**Hopanoid-associated sugar epimerase (ZMO0867), Zymomonas mobilis**

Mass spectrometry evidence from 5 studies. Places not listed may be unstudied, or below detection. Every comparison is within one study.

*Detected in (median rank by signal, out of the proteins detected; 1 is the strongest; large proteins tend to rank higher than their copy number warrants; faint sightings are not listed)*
• cultured cells  #530 of 1500 (5 studies, 450 to 580)

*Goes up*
• cellobiose-adapted growth vs glucose growth [extracellular fraction (culture supernatant) of Zymomonas mobilis ZM4 expressing Caulobacter crescentus glycosyl hydrolase GH3]: 2.3x (n=3)
• sucrose-adapted growth vs glucose growth [extracellular fraction (culture supernatant) of Zymomonas mobilis ZM4 expressing Caulobacter crescentus glycosyl hydrolase GH3]: 2.2x (n=3)

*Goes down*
• 100% hydrolysate vs minimal medium [Zymomonas mobilis ZM4 cultures grown anaerobically]: 1.5x (n=3)